**E3 ubiquitin-protein ligase MIB2 (Mib2), Rattus norvegicus [Q68LP1]**

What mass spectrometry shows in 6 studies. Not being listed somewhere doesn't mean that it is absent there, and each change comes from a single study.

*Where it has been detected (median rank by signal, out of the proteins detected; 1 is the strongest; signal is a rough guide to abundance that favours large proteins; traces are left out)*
* lateral septum [#2300 of 3800 (1 study)]
* heart [#3600 of 6700 (1 study)]
* hippocampus [#4200 of 8500 (2 studies, 3800 to 4600)]
* heart primordium [#4800 of 7200 (1 study)]

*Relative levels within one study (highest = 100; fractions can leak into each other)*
* fractions of INS-1E cells: nucleus 100, whole 15, membranes 13, cytoplasm 11

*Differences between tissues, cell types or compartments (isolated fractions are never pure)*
* nucleus vs total lysate — Rattus norvegicus INS-1E cells — 6.4-fold higher (n=3)